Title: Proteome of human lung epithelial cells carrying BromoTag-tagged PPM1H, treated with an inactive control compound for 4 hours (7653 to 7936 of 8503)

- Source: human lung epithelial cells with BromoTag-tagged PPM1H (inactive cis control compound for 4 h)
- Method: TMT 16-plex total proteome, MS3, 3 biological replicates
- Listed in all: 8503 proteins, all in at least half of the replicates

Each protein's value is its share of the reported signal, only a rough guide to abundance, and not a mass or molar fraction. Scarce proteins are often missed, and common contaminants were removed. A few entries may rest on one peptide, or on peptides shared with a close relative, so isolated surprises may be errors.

7653. YJU2B Probable splicing factor YJU2B [P13994]: 1.6 ppm
7654. EREG Proepiregulin [O14944]: 1.6 ppm
7655. ABCD4 Lysosomal cobalamin transporter ABCD4 [O14678]: 1.6 ppm
7656. RAD54L2 Helicase ARIP4 [Q9Y4B4]: 1.6 ppm
7657. C1orf43 Protein C1orf43 [Q9BWL3]: 1.6 ppm
7658. TM4SF20 Transmembrane 4 L6 family member 20 [Q53R12]: 1.6 ppm
7659. AP1AR AP-1 complex-associated regulatory protein [Q63HQ0]: 1.6 ppm
7660. ZNF503 Zinc finger protein 503 [Q96F45]: 1.6 ppm
7661. ZNF710 Zinc finger protein 710 [Q8N1W2]: 1.6 ppm
7662. ATP7B Copper-transporting ATPase 2 [P35670]: 1.6 ppm
7663. NDEL1 Nuclear distribution protein nudE-like 1 [Q9GZM8]: 1.6 ppm
7664. NAV2 Neuron navigator 2 [Q8IVL1]: 1.6 ppm
7665. DOCK4 Dedicator of cytokinesis protein 4 [Q8N1I0]: 1.6 ppm
7666. INHBB Inhibin beta B chain [P09529]: 1.5 ppm
7667. AGGF1 Angiogenic factor with G patch and FHA domains 1 [Q8N302]: 1.5 ppm
7668. TMEM35B Transmembrane protein 35B [Q8NCS4]: 1.5 ppm
7669. MPHOSPH9 M-phase phosphoprotein 9 [Q99550]: 1.5 ppm
7670. ITGA11 Integrin alpha-11 [Q9UKX5]: 1.5 ppm
7671. PPDPF Pancreatic progenitor cell differentiation and proliferation factor [Q9H3Y8]: 1.5 ppm
7672. NID1 Nidogen-1 [P14543]: 1.5 ppm
7673. KDM8 Bifunctional peptidase and arginyl-hydroxylase JMJD5 [Q8N371]: 1.5 ppm
7674. STAT4 Signal transducer and activator of transcription 4 [Q14765]: 1.5 ppm
7675. TSPYL2 Testis-specific Y-encoded-like protein 2 [Q9H2G4]: 1.5 ppm
7676. CRTC2 CREB-regulated transcription coactivator 2 [Q53ET0]: 1.5 ppm
7677. GGT5 Glutathione hydrolase 5 proenzyme [P36269]: 1.5 ppm
7678. STOML1 Stomatin-like protein 1 [Q9UBI4]: 1.5 ppm
7679. ZDHHC7 Palmitoyltransferase ZDHHC7 [Q9NXF8]: 1.5 ppm
7680. SGMS2 Phosphatidylcholine:ceramide cholinephosphotransferase 2 [Q8NHU3]: 1.5 ppm
7681. DNAJC30 DnaJ homolog subfamily C member 30, mitochondrial [Q96LL9]: 1.5 ppm
7682. GTPBP2 GTP-binding protein 2 [Q9BX10]: 1.5 ppm
7683. AP3M2 AP-3 complex subunit mu-2 [P53677]: 1.5 ppm
7684. SENP6 Sentrin-specific protease 6 [Q9GZR1]: 1.5 ppm
7685. SPIRE1 Protein spire homolog 1 [Q08AE8]: 1.5 ppm
7686. ATG4C Cysteine protease ATG4C [Q96DT6]: 1.5 ppm
7687. ALKBH8 tRNA (carboxymethyluridine(34)-5-O)-methyltransferase ALKBH8 [Q96BT7]: 1.5 ppm
7688. PRKAA2 5'-AMP-activated protein kinase catalytic subunit alpha-2 [P54646]: 1.5 ppm
7689. BCL2L15 Bcl-2-like protein 15 [Q5TBC7]: 1.5 ppm
7690. ZBTB10 Zinc finger and BTB domain-containing protein 10 [Q96DT7]: 1.5 ppm
7691. CUL9 Cullin-9 [Q8IWT3]: 1.5 ppm
7692. BMP2K BMP-2-inducible protein kinase [Q9NSY1]: 1.5 ppm
7693. BCDIN3D RNA 5'-monophosphate methyltransferase [Q7Z5W3]: 1.5 ppm
7694. MBTD1 MBT domain-containing protein 1 [Q05BQ5]: 1.5 ppm
7695. ZEB1 Zinc finger E-box-binding homeobox 1 [P37275]: 1.5 ppm
7696. MCF2L Guanine nucleotide exchange factor DBS [O15068]: 1.5 ppm
7697. SLC6A9 Sodium- and chloride-dependent glycine transporter 1 [P48067]: 1.5 ppm
7698. FAM86C2P Putative protein FAM86C2P [A6NEL3]: 1.5 ppm
7699. PRKAB2 5'-AMP-activated protein kinase subunit beta-2 [O43741]: 1.5 ppm
7700. FAM117B Protein FAM117B [Q6P1L5]: 1.5 ppm
7701. ZNF7 Zinc finger protein 7 [P17097]: 1.5 ppm
7702. BRI3 Membrane protein BRI3 [O95415]: 1.5 ppm
7703. ADNP2 Activity-dependent neuroprotector homeobox protein 2 [Q6IQ32]: 1.5 ppm
7704. IFT46 Intraflagellar transport protein 46 homolog [Q9NQC8]: 1.5 ppm
7705. ADCY3 Adenylate cyclase type 3 [O60266]: 1.5 ppm
7706. ARHGAP32 Rho GTPase-activating protein 32 [A7KAX9]: 1.5 ppm
7707. CTC1 CST complex subunit CTC1 [Q2NKJ3]: 1.5 ppm
7708. B4GALT5 Beta-1,4-galactosyltransferase 5 [O43286]: 1.5 ppm
7709. NFATC3 Nuclear factor of activated T-cells, cytoplasmic 3 [Q12968]: 1.5 ppm
7710. LIMK2 LIM domain kinase 2 [P53671]: 1.5 ppm
7711. AOC2 Amine oxidase [copper-containing] 2 [O75106]: 1.5 ppm
7712. FAAP100 Fanconi anemia core complex-associated protein 100 [Q0VG06]: 1.5 ppm
7713. RNF141 RING finger protein 141 [Q8WVD5]: 1.5 ppm
7714. ZNF664 Zinc finger protein 664 [Q8N3J9]: 1.5 ppm
7715. DSG3 Desmoglein-3 [P32926]: 1.5 ppm
7716. DHRS9 Dehydrogenase/reductase SDR family member 9 [Q9BPW9]: 1.4 ppm
7717. DPY19L3 Protein C-mannosyl-transferase DPY19L3 [Q6ZPD9]: 1.4 ppm
7718. GFOD2 Glucose-fructose oxidoreductase domain-containing protein 2 [Q3B7J2]: 1.4 ppm
7719. SASH1 SAM and SH3 domain-containing protein 1 [O94885]: 1.4 ppm
7720. COMP Cartilage oligomeric matrix protein [P49747]: 1.4 ppm
7721. MT1X Metallothionein-1X [P80297]: 1.4 ppm
7722. ZNF691 Zinc finger protein 691 [Q5VV52]: 1.4 ppm
7723. KCTD6 BTB/POZ domain-containing protein KCTD6 [Q8NC69]: 1.4 ppm
7724. PCGF5 Polycomb group RING finger protein 5 [Q86SE9]: 1.4 ppm
7725. TRIM9 E3 ubiquitin-protein ligase TRIM9 [Q9C026]: 1.4 ppm
7726. METTL18 Histidine protein methyltransferase 1 homolog [O95568]: 1.4 ppm
7727. C19orf25 UPF0449 protein C19orf25 [Q9UFG5]: 1.4 ppm
7728. ZNF417 Zinc finger protein 417 [Q8TAU3]: 1.4 ppm
7729. PDE1C Dual specificity calcium/calmodulin-dependent 3',5'-cyclic nucleotide phosphodiesterase 1C [Q14123]: 1.4 ppm
7730. RUFY3 Protein RUFY3 [Q7L099]: 1.4 ppm
7731. MFSD9 Major facilitator superfamily domain-containing protein 9 [Q8NBP5]: 1.4 ppm
7732. SLC35B3 Adenosine 3'-phospho 5'-phosphosulfate transporter 2 [Q9H1N7]: 1.4 ppm
7733. ZNF121 Zinc finger protein 121 [P58317]: 1.4 ppm
7734. PRDM2 PR domain zinc finger protein 2 [Q13029]: 1.4 ppm
7735. FUT11 GDP-fucose protein O-fucosyltransferase 4 [Q495W5]: 1.4 ppm
7736. AHI1 Jouberin [Q8N157]: 1.4 ppm, seen in 2 of 3
7737. CDC42SE1 CDC42 small effector protein 1 [Q9NRR8]: 1.4 ppm
7738. RAB30 Ras-related protein Rab-30 [Q15771]: 1.4 ppm
7739. PUS10 tRNA pseudouridine synthase Pus10 [Q3MIT2]: 1.4 ppm
7740. SENP7 Sentrin-specific protease 7 [Q9BQF6]: 1.4 ppm
7741. PLSCR3 Phospholipid scramblase 3 [Q9NRY6]: 1.4 ppm
7742. COQ4 Ubiquinone biosynthesis protein COQ4 homolog, mitochondrial [Q9Y3A0]: 1.4 ppm
7743. CDK11A Cyclin-dependent kinase 11A [Q9UQ88]: 1.4 ppm
7744. LRRC8E Volume-regulated anion channel subunit LRRC8E [Q6NSJ5]: 1.4 ppm
7745. DMWD Dystrophia myotonica WD repeat-containing protein [Q09019]: 1.4 ppm
7746. SGO2 Shugoshin 2 [Q562F6]: 1.4 ppm
7747. TMEM138 Transmembrane protein 138 [Q9NPI0]: 1.4 ppm
7748. CETN1 Centrin-1 [Q12798]: 1.4 ppm
7749. NRGN Neurogranin [Q92686]: 1.4 ppm
7750. PLEKHG4 Puratrophin-1 [Q58EX7]: 1.4 ppm
7751. DDX11 ATP-dependent DNA helicase DDX11 [Q96FC9]: 1.4 ppm
7752. MBTPS1 Membrane-bound transcription factor site-1 protease [Q14703]: 1.4 ppm
7753. LAPTM4B Lysosomal-associated transmembrane protein 4B [Q86VI4]: 1.4 ppm
7754. RBM18 Probable RNA-binding protein 18 [Q96H35]: 1.3 ppm
7755. ZNF8 Zinc finger protein 8 [P17098]: 1.3 ppm
7756. ALDH1A2 Retinal dehydrogenase 2 [O94788]: 1.3 ppm
7757. RIC1 Guanine nucleotide exchange factor subunit RIC1 [Q4ADV7]: 1.3 ppm
7758. CCDC88C Protein Daple [Q9P219]: 1.3 ppm
7759. METTL22 Methyltransferase-like protein 22 [Q9BUU2]: 1.3 ppm
7760. CASP10 Caspase-10 [Q92851]: 1.3 ppm
7761. NRIP1 Nuclear receptor-interacting protein 1 [P48552]: 1.3 ppm
7762. CYP4F12 Cytochrome P450 4F12 [Q9HCS2]: 1.3 ppm
7763. CTNNBIP1 Beta-catenin-interacting protein 1 [Q9NSA3]: 1.3 ppm
7764. ACCS 1-aminocyclopropane-1-carboxylate synthase-like protein 1 [Q96QU6]: 1.3 ppm
7765. CDC42EP3 Cdc42 effector protein 3 [Q9UKI2]: 1.3 ppm
7766. SKA1 SKA complex subunit 1 [Q96BD8]: 1.3 ppm
7767. ARLN Sarcoplasmic/endoplasmic reticulum calcium ATPase regulator ARLN [Q8WVX3]: 1.3 ppm
7768. TRIM6 Tripartite motif-containing protein 6 [Q9C030]: 1.3 ppm
7769. ZNF580 Zinc finger protein 580 [Q9UK33]: 1.3 ppm
7770. PRDM15 PR domain zinc finger protein 15 [P57071]: 1.3 ppm
7771. SECISBP2L Selenocysteine insertion sequence-binding protein 2-like [Q93073]: 1.3 ppm
7772. DCAF16 DDB1- and CUL4-associated factor 16 [Q9NXF7]: 1.3 ppm
7773. PHYKPL 5-phosphohydroxy-L-lysine phospho-lyase [Q8IUZ5]: 1.3 ppm
7774. TNS1 Tensin-1 [Q9HBL0]: 1.3 ppm
7775. SPATA2 Spermatogenesis-associated protein 2 [Q9UM82]: 1.3 ppm
7776. SFRP1 Secreted frizzled-related protein 1 [Q8N474]: 1.3 ppm
7777. GRK5 G protein-coupled receptor kinase 5 [P34947]: 1.3 ppm
7778. REXO1 RNA exonuclease 1 homolog [Q8N1G1]: 1.3 ppm
7779. KIAA0319 Dyslexia-associated protein KIAA0319 [Q5VV43]: 1.3 ppm
7780. HOXB7 Homeobox protein Hox-B7 [P09629]: 1.3 ppm
7781. PRIMPOL DNA-directed primase/polymerase protein [Q96LW4]: 1.3 ppm
7782. B3GNTL1 Queuosine-tRNA galactosyltransferase [Q67FW5]: 1.3 ppm
7783. PLEKHF1 Pleckstrin homology domain-containing family F member 1 [Q96S99]: 1.3 ppm
7784. PPP1R12B Protein phosphatase 1 regulatory subunit 12B [O60237]: 1.3 ppm
7785. CHST3 Carbohydrate sulfotransferase 3 [Q7LGC8]: 1.3 ppm
7786. ZNF407 Zinc finger protein 407 [Q9C0G0]: 1.3 ppm
7787. SOX12 Transcription factor SOX-12 [O15370]: 1.3 ppm
7788. ALDH8A1 2-aminomuconic semialdehyde dehydrogenase [Q9H2A2]: 1.3 ppm
7789. E4F1 Transcription factor E4F1 [Q66K89]: 1.3 ppm
7790. CADPS2 Calcium-dependent secretion activator 2 [Q86UW7]: 1.3 ppm
7791. EPC1 Enhancer of polycomb homolog 1 [Q9H2F5]: 1.3 ppm
7792. DNASE1L1 Deoxyribonuclease-1-like 1 [P49184]: 1.3 ppm
7793. CFAP410 Cilia- and flagella-associated protein 410 [O43822]: 1.3 ppm
7794. CHCHD7 Coiled-coil-helix-coiled-coil-helix domain-containing protein 7 [Q9BUK0]: 1.3 ppm
7795. NEK1 Serine/threonine-protein kinase Nek1 [Q96PY6]: 1.3 ppm
7796. ZNF771 Zinc finger protein 771 [Q7L3S4]: 1.3 ppm
7797. NUAK2 NUAK family SNF1-like kinase 2 [Q9H093]: 1.3 ppm
7798. SNX11 Sorting nexin-11 [Q9Y5W9]: 1.3 ppm
7799. CEP83 Centrosomal protein of 83 kDa [Q9Y592]: 1.3 ppm
7800. ZNF526 Zinc finger protein 526 [Q8TF50]: 1.3 ppm
7801. C4orf33 UPF0462 protein C4orf33 [Q8N1A6]: 1.3 ppm
7802. SNURF SNRPN upstream reading frame protein [Q9Y675]: 1.3 ppm
7803. C9orf72 Guanine nucleotide exchange factor C9orf72 [Q96LT7]: 1.3 ppm
7804. DPY19L4 Probable C-mannosyltransferase DPY19L4 [Q7Z388]: 1.3 ppm
7805. B9D1 B9 domain-containing protein 1 [Q9UPM9]: 1.3 ppm
7806. CACFD1 Calcium channel flower homolog [Q9UGQ2]: 1.3 ppm
7807. DACT2 Dapper homolog 2 [Q5SW24]: 1.3 ppm
7808. RGS20 Regulator of G-protein signaling 20 [O76081]: 1.2 ppm
7809. HIVEP1 Zinc finger protein 40 [P15822]: 1.2 ppm
7810. ZFP37 Zinc finger protein 37 homolog [Q9Y6Q3]: 1.2 ppm
7811. ELL2 RNA polymerase II elongation factor ELL2 [O00472]: 1.2 ppm
7812. COQ2 4-hydroxybenzoate polyprenyltransferase, mitochondrial [Q96H96]: 1.2 ppm
7813. BTBD9 BTB/POZ domain-containing protein 9 [Q96Q07]: 1.2 ppm
7814. BBS7 BBSome complex member BBS7 [Q8IWZ6]: 1.2 ppm
7815. KDM5B Lysine-specific demethylase 5B [Q9UGL1]: 1.2 ppm
7816. GKAP1 G kinase-anchoring protein 1 [Q5VSY0]: 1.2 ppm
7817. CSPP1 Centrosome and spindle pole-associated protein 1 [Q1MSJ5]: 1.2 ppm
7818. ZMIZ2 Zinc finger MIZ domain-containing protein 2 [Q8NF64]: 1.2 ppm
7819. EIF5A2 Eukaryotic translation initiation factor 5A-2 [Q9GZV4]: 1.2 ppm
7820. CHD7 Chromodomain-helicase-DNA-binding protein 7 [Q9P2D1]: 1.2 ppm
7821. ATP13A3 Polyamine-transporting ATPase 13A3 [Q9H7F0]: 1.2 ppm
7822. RASSF9 Ras association domain-containing protein 9 [O75901]: 1.2 ppm
7823. HLA-E HLA class I histocompatibility antigen, alpha chain E [P13747]: 1.2 ppm
7824. CCN2 CCN family member 2 [P29279]: 1.2 ppm
7825. FBXO5 F-box only protein 5 [Q9UKT4]: 1.2 ppm
7826. TEC Tyrosine-protein kinase Tec [P42680]: 1.2 ppm
7827. TMEM243 Transmembrane protein 243 [Q9BU79]: 1.2 ppm
7828. FAM13A Protein FAM13A [O94988]: 1.2 ppm
7829. MAST3 Microtubule-associated serine/threonine-protein kinase 3 [O60307]: 1.2 ppm
7830. WHAMM WASP homolog-associated protein with actin, membranes and microtubules [Q8TF30]: 1.2 ppm
7831. DCAF15 DDB1- and CUL4-associated factor 15 [Q66K64]: 1.2 ppm
7832. METTL25B Methyltransferase-like protein 25B [Q96FB5]: 1.2 ppm
7833. GRIP1 Glutamate receptor-interacting protein 1 [Q9Y3R0]: 1.2 ppm
7834. MED28 Mediator of RNA polymerase II transcription subunit 28 [Q9H204]: 1.2 ppm
7835. WDR53 WD repeat-containing protein 53 [Q7Z5U6]: 1.2 ppm
7836. FBH1 F-box DNA helicase 1 [Q8NFZ0]: 1.2 ppm
7837. MRPS18C Small ribosomal subunit protein bS18m [Q9Y3D5]: 1.2 ppm
7838. UFSP1 Ufm1-specific protease 1 [Q6NVU6]: 1.2 ppm
7839. PPIP5K1 Inositol hexakisphosphate and diphosphoinositol-pentakisphosphate kinase 1 [Q6PFW1]: 1.2 ppm
7840. RBM20 RNA-binding protein 20 [Q5T481]: 1.2 ppm
7841. ZNF362 Zinc finger protein 362 [Q5T0B9]: 1.2 ppm
7842. MEX3D RNA-binding protein MEX3D [Q86XN8]: 1.2 ppm
7843. SEPTIN5 Septin-5 [Q99719]: 1.2 ppm
7844. RABL2A Rab-like protein 2A [Q9UBK7]: 1.2 ppm
7845. CEMIP Cell migration-inducing and hyaluronan-binding protein [Q8WUJ3]: 1.2 ppm
7846. CORO1A Coronin-1A [P31146]: 1.2 ppm
7847. CES1 Liver carboxylesterase 1 [P23141]: 1.2 ppm
7848. ZBTB33 Transcriptional regulator Kaiso [Q86T24]: 1.2 ppm
7849. FAM210B Protein FAM210B, mitochondrial [Q96KR6]: 1.2 ppm
7850. ZNF770 Zinc finger protein 770 [Q6IQ21]: 1.2 ppm
7851. SAYSD1 SAYSvFN domain-containing protein 1 [Q9NPB0]: 1.2 ppm
7852. FADS3 Fatty acid desaturase 3 [Q9Y5Q0]: 1.2 ppm
7853. PHF20L1 PHD finger protein 20-like protein 1 [A8MW92]: 1.1 ppm
7854. OSGIN1 Oxidative stress-induced growth inhibitor 1 [Q9UJX0]: 1.1 ppm
7855. C1orf159 Uncharacterized protein C1orf159 [Q96HA4]: 1.1 ppm
7856. ZDHHC18 Palmitoyltransferase ZDHHC18 [Q9NUE0]: 1.1 ppm
7857. CDKN1A Cyclin-dependent kinase inhibitor 1 [P38936]: 1.1 ppm
7858. TUBGCP4 Gamma-tubulin complex component 4 [Q9UGJ1]: 1.1 ppm
7859. IFT57 Intraflagellar transport protein 57 homolog [Q9NWB7]: 1.1 ppm
7860. DCP2 m7GpppN-mRNA hydrolase [Q8IU60]: 1.1 ppm
7861. APBB2 Amyloid beta precursor protein binding family B member 2 [Q92870]: 1.1 ppm
7862. BBS9 Protein PTHB1 [Q3SYG4]: 1.1 ppm
7863. SLITRK6 SLIT and NTRK-like protein 6 [Q9H5Y7]: 1.1 ppm
7864. UBOX5 RING finger protein 37 [O94941]: 1.1 ppm
7865. HBP1 HMG box-containing protein 1 [O60381]: 1.1 ppm
7866. SESN2 Sestrin-2 [P58004]: 1.1 ppm
7867. ZDHHC23 Palmitoyltransferase ZDHHC23 [Q8IYP9]: 1.1 ppm, seen in 2 of 3
7868. AMY1A [P04745]: 1.1 ppm
7869. SCYL3 Protein-associating with the carboxyl-terminal domain of ezrin [Q8IZE3]: 1.1 ppm
7870. NTN4 Netrin-4 [Q9HB63]: 1.1 ppm
7871. ENOX2 Ecto-NOX disulfide-thiol exchanger 2 [Q16206]: 1.1 ppm
7872. MPND MPN domain-containing protein [Q8N594]: 1.1 ppm
7873. KDM4B Lysine-specific demethylase 4B [O94953]: 1.1 ppm
7874. CTDSP1 Carboxy-terminal domain RNA polymerase II polypeptide A small phosphatase 1 [Q9GZU7]: 1.1 ppm
7875. C1QTNF4 Complement C1q tumor necrosis factor-related protein 4 [Q9BXJ3]: 1.1 ppm
7876. FGFR2 Fibroblast growth factor receptor 2 [P21802]: 1.1 ppm
7877. TBX18 T-box transcription factor TBX18 [O95935]: 1.1 ppm
7878. ZNF784 Zinc finger protein 784 [Q8NCA9]: 1.1 ppm
7879. TMEM254 Transmembrane protein 254 [Q8TBM7]: 1.1 ppm
7880. MT-CO3 Cytochrome c oxidase subunit 3 [P00414]: 1.1 ppm
7881. ELK1 ETS domain-containing protein Elk-1 [P19419]: 1.1 ppm
7882. TCEA3 Transcription elongation factor A protein 3 [O75764]: 1.1 ppm
7883. ERICH1 Glutamate-rich protein 1 [Q86X53]: 1.1 ppm
7884. TSC1 Hamartin [Q92574]: 1.1 ppm
7885. IGFBP1 Insulin-like growth factor-binding protein 1 [P08833]: 1.1 ppm
7886. FAM20C Extracellular serine/threonine protein kinase FAM20C [Q8IXL6]: 1.1 ppm
7887. CKB Creatine kinase B-type [P12277]: 1.1 ppm
7888. SCAND1 SCAN domain-containing protein 1 [P57086]: 1.1 ppm
7889. AHDC1 Transcription factor Gibbin [Q5TGY3]: 1.1 ppm
7890. OR5D16 Olfactory receptor 5D16 [Q8NGK9]: 1.1 ppm
7891. KLF10 Krueppel-like factor 10 [Q13118]: 1.1 ppm
7892. ASB7 Ankyrin repeat and SOCS box protein 7 [Q9H672]: 1.1 ppm
7893. MEX3A RNA-binding protein MEX3A [A1L020]: 1.1 ppm
7894. ZRSR2P1 U2 small nuclear ribonucleoprotein auxiliary factor 35 kDa subunit-related protein 1 [Q15695]: 1.1 ppm
7895. UAP1L1 UDP-N-acetylhexosamine pyrophosphorylase-like protein 1 [Q3KQV9]: 1.1 ppm
7896. HCLS1 Hematopoietic lineage cell-specific protein [P14317]: 1.1 ppm
7897. GBP3 Guanylate-binding protein 3 [Q9H0R5]: 1.1 ppm
7898. TBC1D7 TBC1 domain family member 7 [Q9P0N9]: 1.1 ppm
7899. CCDC28A Coiled-coil domain-containing protein 28A [Q8IWP9]: 1.1 ppm
7900. PLTP Phospholipid transfer protein [P55058]: 1.1 ppm
7901. NAV3 Neuron navigator 3 [Q8IVL0]: 1.1 ppm
7902. GLYCTK Glycerate kinase [Q8IVS8]: 1.1 ppm
7903. RARB Retinoic acid receptor beta [P10826]: 1 ppm
7904. CASTOR1 Cytosolic arginine sensor for mTORC1 subunit 1 [Q8WTX7]: 1 ppm
7905. PLEKHG2 Pleckstrin homology domain-containing family G member 2 [Q9H7P9]: 1 ppm
7906. ZNF131 Zinc finger protein 131 [P52739]: 1 ppm
7907. SEMA6C Semaphorin-6C [Q9H3T2]: 1 ppm
7908. ING1 Inhibitor of growth protein 1 [Q9UK53]: 1 ppm
7909. ACTRT1 Actin-related protein T1 [Q8TDG2]: 1 ppm
7910. MUTYH Adenine DNA glycosylase [Q9UIF7]: 1 ppm
7911. ZFAND2B AN1-type zinc finger protein 2B [Q8WV99]: 1 ppm
7912. POMGNT2 Protein O-linked-mannose beta-1,4-N-acetylglucosaminyltransferase 2 [Q8NAT1]: 1 ppm
7913. FAM219A Protein FAM219A [Q8IW50]: 1 ppm
7914. VPS9D1 VPS9 domain-containing protein 1 [Q9Y2B5]: 1 ppm
7915. CDAN1 Codanin-1 [Q8IWY9]: 1 ppm
7916. BOK Bcl-2-related ovarian killer protein [Q9UMX3]: 1 ppm
7917. RHOQ Rho-related GTP-binding protein RhoQ [P17081]: 1 ppm
7918. ATXN7 Ataxin-7 [O15265]: 1 ppm
7919. DCLK2 Serine/threonine-protein kinase DCLK2 [Q8N568]: 1 ppm
7920. OSBP2 Oxysterol-binding protein 2 [Q969R2]: 1 ppm
7921. SDK2 Protein sidekick-2 [Q58EX2]: 1 ppm
7922. PIGH Phosphatidylinositol N-acetylglucosaminyltransferase subunit H [Q14442]: 1 ppm
7923. BLZF1 Golgin-45 [Q9H2G9]: 1 ppm
7924. SMAD6 Mothers against decapentaplegic homolog 6 [O43541]: 1 ppm
7925. ZBTB21 Zinc finger and BTB domain-containing protein 21 [Q9ULJ3]: 1 ppm
7926. H3C1 Histone H3.1 [P68431]: 1 ppm
7927. NCOA4 Nuclear receptor coactivator 4 [Q13772]: 1 ppm
7928. BLTP1 Bridge-like lipid transfer protein family member 1 [Q2LD37]: 1 ppm
7929. PET117 Protein PET117 homolog, mitochondrial [Q6UWS5]: 1 ppm
7930. ZBTB2 Zinc finger and BTB domain-containing protein 2 [Q8N680]: 1 ppm
7931. SOX2 Transcription factor SOX-2 [P48431]: 1 ppm
7932. LNX2 Ligand of Numb protein X 2 [Q8N448]: 1 ppm
7933. RGS3 Regulator of G-protein signaling 3 [P49796]: 0.99 ppm
7934. TRIM34 E3 ubiquitin-protein ligase TRIM34 [Q9BYJ4]: 0.99 ppm
7935. TAF1D TATA box-binding protein-associated factor RNA polymerase I subunit D [Q9H5J8]: 0.99 ppm
7936. SIKE1 Suppressor of IKBKE 1 [Q9BRV8]: 0.99 ppm